C02D5.2 – GILT-like protein C02D5.2, Caenorhabditis elegans [P34276]

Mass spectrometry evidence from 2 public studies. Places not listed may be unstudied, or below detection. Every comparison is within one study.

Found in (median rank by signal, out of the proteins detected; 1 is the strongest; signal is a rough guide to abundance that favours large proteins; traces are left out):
young adult [#3400 of 5400 (1 study)]
whole body [#3600 of 5300 (1 study)]

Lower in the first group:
cisplatin (300 ug/ml, 6 h) vs untreated, in sek-1 mutants — 1-day-old adult Caenorhabditis elegans sek-1 mutant worms — 1.5-fold (n=4)